Echinoderm microtubule-associated protein-like 5 (EML5), Homo sapiens

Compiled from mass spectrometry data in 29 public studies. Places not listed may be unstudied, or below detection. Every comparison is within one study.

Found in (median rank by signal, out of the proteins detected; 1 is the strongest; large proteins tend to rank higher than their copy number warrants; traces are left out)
• liver metastasis [#660 of 7000 (1 study)]
• exocrine pancreas parenchyma [#800 of 5900 (1 study)]
• iPSC-derived neurons [#1300 of 8100 (3 studies, 1300 to 4200)]
• hCMEC/D3 cells [#1100 of 3200 (1 study)]
• pancreatic stroma [#1600 of 5300 (1 study)]
• cerebellum [#1800 of 3900 (1 study)]
• lymphoma cell lines [#3000 of 9100 (1 study)]
• JSQ-3 cells [#1900 of 3300 (1 study)]
• cardiac microtissues [#1800 of 2800 (1 study)]
• SQ20B cells [#2000 of 3200 (1 study)]
• iPSC-derived endothelial cells [#3100 of 6700 (1 study)]
• SH-SY5Y cells [#3600 of 8700 (5 studies, 2600 to 4900)]
• HUVEC [#3200 of 6000 (1 study)]
• KCNR cells [#3900 of 8700 (1 study)]
• MAST109 cells [#3900 of 8700 (1 study)]
• sperm [#3100 of 5000 (3 studies, 2600 to 3300)]
• iPSC-derived cardiomyocytes [#3600 of 6000 (1 study)]
• SK-N-BE(2) cells [#3500 of 5600 (1 study)]
• pancreatic neuroendocrine neoplasm [#4000 of 7000 (1 study)]
• Mast97 cells [#4500 of 8700 (1 study)]
• Merkel cell carcinoma xenograft tumor (Homo sapiens with Mus musculus) [#5000 of 11000 (1 study)]
• induced pluripotent stem cells [#4400 of 7700 (2 studies, 3300 to 5500)]
• prefrontal cortex [#5100 of 8500 (1 study)]
• pancreatic islets [#4600 of 6900 (1 study)]
• MDA-MB-468 cells [#6400 of 11000 (1 study)]

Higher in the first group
• hydrogen peroxide (2 h, lysed 24 h later) vs untreated [proliferative early-passage human IMR90 lung fibroblasts]: 8.1× (n=3)
• MVA infection (12 h) vs mock-infected (12 h) [PMA-differentiated human THP-1 macrophages]: 4.6× (n=2)
• MVA infection with cytosine arabinoside (12 h) vs mock-infected (12 h) [PMA-differentiated human THP-1 macrophages]: 4.1× (n=2)
• heat-inactivated MVA (12 h) vs mock-infected (12 h) [PMA-differentiated human THP-1 macrophages]: 2.2× (n=2)

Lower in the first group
• osteogenic induction for 14 days vs growth medium (day 0), control shRNA cells [human ASC/TERT1 adipose-derived mesenchymal stem cells carrying a control shRNA vector]: 1.5× (n=3)
• neoplastic parenchyma vs histologically healthy acinar parenchyma [microdissected parenchymal regions of pancreas from pancreatic ductal adenocarcinoma patients]: 2.4× (n=9)
• serum starvation (0.01% FBS, 1 day) vs complete medium [proliferative early-passage human IMR90 lung fibroblasts]: 2.6× (n=3)
• day 7 of neuronal differentiation vs undifferentiated iPSCs [human KOLF2.1J iPSCs differentiated into neurons in culture]: 1.8× (n=5)
• day 14 of neuronal differentiation vs undifferentiated iPSCs [human KOLF2.1J iPSCs differentiated into neurons in culture]: 2.3× (n=5)
• differentiated vs undifferentiated, wild type [human SH-SY5Y neuroblastoma cells]: 1.9× (n=3)